ATXN2 (Ataxin 2), Macaca fascicularis [A0A2K5X811]

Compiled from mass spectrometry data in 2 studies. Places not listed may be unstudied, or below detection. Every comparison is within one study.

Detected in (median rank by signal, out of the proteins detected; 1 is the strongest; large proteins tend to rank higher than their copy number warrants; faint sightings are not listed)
* spinal cord	no. 2500 of 5200 (1 study)
* cerebral cortex	no. 2700 of 5300 (1 study)

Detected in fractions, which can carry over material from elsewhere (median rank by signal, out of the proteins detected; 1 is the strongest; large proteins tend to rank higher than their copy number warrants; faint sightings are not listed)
* cerebral cortex, synaptosomes	no. 2300 of 7900 (1 study)